# Escherichia coli talB (Transaldolase B)

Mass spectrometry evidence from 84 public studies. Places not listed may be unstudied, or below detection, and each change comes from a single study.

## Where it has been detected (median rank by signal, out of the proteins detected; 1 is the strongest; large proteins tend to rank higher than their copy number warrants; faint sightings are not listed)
- adhered cells — no. 20 of 1000 (1 study)
- cultured cells (Escherichia coli with Escherichia virus T7) — no. 68 of 2700 (1 study)
- cultured cells (Escherichia coli with Eggerthella lenta) — no. 56 of 1300 (1 study)
- cultured cells — no. 66 of 1600 (68 studies, middle half 42 to 89)
- biofilm — no. 86 of 2100 (2 studies, 70 to 100)
- cultured cells (Escherichia coli with Escherichia phage hildybeyeler) — no. 120 of 2400 (1 study)
- cultured cells (Escherichia coli with Piromyces finnis) — no. 130 of 1600 (1 study)
- SNU-C5 cells (Homo sapiens with Escherichia coli) — no. 3100 of 9100 (1 study)

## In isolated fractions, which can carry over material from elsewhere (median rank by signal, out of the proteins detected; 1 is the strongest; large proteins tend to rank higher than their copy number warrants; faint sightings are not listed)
- cultured cells, Tris-soluble fraction — no. 25 of 830 (1 study)
- cultured cells, 20S particles — no. 57 of 1100 (1 study)
- cultured cells, soluble fraction — no. 86 of 2100 (1 study)
- cultured cells, 30S ribosomal particles — no. 67 of 1000 (1 study)
- culture medium (Escherichia phage lambda with Escherichia coli) — no. 100 of 1500 (1 study)
- cultured cells, OOPS interphase — no. 97 of 1100 (1 study)
- cultured cells, inclusion bodies — no. 100 of 1100 (1 study)
- cultured cells, insoluble fraction — no. 140 of 1500 (4 studies, 49 to 160)
- cultured cells, 40S particles — no. 130 of 1000 (1 study)
- cultured cells, biomineralized gold nanoparticles — no. 65 of 230 (1 study)
- cultured cells, 50S ribosomal particles — no. 140 of 860 (1 study)
- cultured cells, soluble high molecular weight fraction — no. 300 of 1800 (1 study)
- cultured cells, protein aggregates — no. 400 of 2400 (1 study)
- cultured cells, membrane vesicles, gradient fraction 11 — no. 500 of 1900 (1 study)

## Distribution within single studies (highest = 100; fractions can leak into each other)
- fractions of cultured cells: membrane vesicles, gradient fraction 11 100, membrane vesicles 83, membrane vesicles, gradient fraction 10 80, membranes 79, down to membrane vesicles, gradient fraction 3 46
- fractions of cultured cells: Tris-soluble fraction 100, Tris/Triton X-100-soluble fraction 4

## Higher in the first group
- Escherichia coli K-12 DH5α cells grown in M9LB medium; exponential phase vs lag phase: 1.3× (n=3)
- human SNU-C5 colorectal cancer cells; EPEC-0 infection (2 h) vs uninfected: 11× (n=2)
- human SNU-C5 colorectal cancer cells; EPEC-1 infection (2 h) vs uninfected: 59× (n=2)
- human SNU-C5 colorectal cancer cells; EPEC-2 infection (2 h) vs uninfected: 47× (n=2)
- human SNU-C5 colorectal cancer cells; EPEC-1 TirAA infection (2 h) vs uninfected: 70× (n=2)

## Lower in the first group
- Escherichia coli K-12 cells growing in LB; 90 min outgrowth vs stationary phase (0 min): 2× (n=2)
- OOPS interphase (protein-RNA adducts) from UV-cross-linked Escherichia coli K-12 DH5α cells grown in M9LB medium; early stationary phase vs exponential phase: 1.4× (n=3)
- Escherichia coli K-12 MG1655 cultures; 5x rnpA49 amplification vs rnpA49 parent, both at 40 C: 1.4× (n=2)
- engineered formatotrophic Escherichia coli K4 strains; evolved K4Me2 vs K4e parental strain: 1.7× (n=3)

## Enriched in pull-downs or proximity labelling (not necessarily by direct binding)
- streptavidin pull-downs from wild-type Escherichia coli cell lysate; Ap3A photoaffinity probe with UV vs beads only: 5.9× (n=3)
- streptavidin pull-downs from wild-type Escherichia coli cell lysate; Ap3A photoaffinity probe vs control compound con-1: 5.2× (n=3)

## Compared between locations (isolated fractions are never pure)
- Escherichia coli K-12 MG1655 cells grown in LB to early stationary phase; Tris/Triton X-100-soluble fraction vs Tris-soluble fraction: 14× lower (n=3)
- Escherichia coli cultured cells; outer membrane vesicles vs parent whole bacteria: 170× lower (n=3)